# Parasite-infected erythrocyte surface protein (PF3D7_0103900) in Plasmodium falciparum

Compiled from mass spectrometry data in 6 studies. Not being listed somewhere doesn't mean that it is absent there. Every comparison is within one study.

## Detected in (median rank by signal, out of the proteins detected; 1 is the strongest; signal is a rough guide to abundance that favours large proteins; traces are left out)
gametocytes  #280 of 4300 (1 study)
cultured cells  #700 of 3500 (3 studies, 250 to 810)
asexual blood stage (Plasmodium falciparum with Homo sapiens)  #1100 of 5900 (1 study)
stage V gametocytes  #840 of 2300 (1 study)
cultured cells (Plasmodium falciparum with Homo sapiens)  #1400 of 2500 (1 study)